## Plasmodium falciparum Folate transporter 2 (PF3D7_1116500)

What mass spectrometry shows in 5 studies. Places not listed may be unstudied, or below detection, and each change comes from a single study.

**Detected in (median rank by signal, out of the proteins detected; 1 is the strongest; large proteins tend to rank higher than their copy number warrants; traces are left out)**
- cultured cells (Plasmodium falciparum with Homo sapiens) | rank 140 of 2500 (1 study)
- cultured cells | rank 710 of 3800 (2 studies, 540 to 880)
- asexual blood stage (Plasmodium falciparum with Homo sapiens) | rank 1200 of 5900 (1 study)
- gametocytes | rank 1300 of 4300 (1 study)

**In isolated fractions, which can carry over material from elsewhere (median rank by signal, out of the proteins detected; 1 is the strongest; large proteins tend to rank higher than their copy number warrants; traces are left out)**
- gametocytes, 35-45% sucrose fraction | rank 240 of 1700 (1 study)
- gametocytes, 25-35% sucrose fraction | rank 260 of 1600 (1 study)
- gametocytes, 45-60% sucrose fraction | rank 320 of 1700 (1 study)